## Uncharacterized protein (ZMO1672) in Zymomonas mobilis

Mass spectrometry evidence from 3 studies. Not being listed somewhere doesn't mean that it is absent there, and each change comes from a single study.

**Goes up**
- cellobiose-adapted growth vs glucose growth, in extracellular fraction (culture supernatant) of Zymomonas mobilis ZM4 expressing Caulobacter crescentus glycosyl hydrolase GH3: 18-fold (n=3)
- sucrose-adapted growth vs glucose growth, in extracellular fraction (culture supernatant) of Zymomonas mobilis ZM4 expressing Caulobacter crescentus glycosyl hydrolase GH3: 3.1-fold (n=3)

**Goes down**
- ammonium-limited shift to N2 fixation (2 h) vs ammonium-replete control at 2 h, in anaerobic minimal-medium cultures of Zymomonas mobilis ZM4 grown on glucose: 1.8-fold (n=2)
- 25% hydrolysate vs minimal medium, in Zymomonas mobilis ZM4 cultures grown anaerobically: 1.5-fold (n=3)
- 50% hydrolysate vs minimal medium, in Zymomonas mobilis ZM4 cultures grown anaerobically: 1.9-fold (n=3)
- 100% hydrolysate vs minimal medium, in Zymomonas mobilis ZM4 cultures grown anaerobically: 1.7-fold (n=3)
- 0.8 M ethanol vs untreated minimal medium, in Zymomonas mobilis ZM4 cultures grown anaerobically: 1.6-fold (n=3)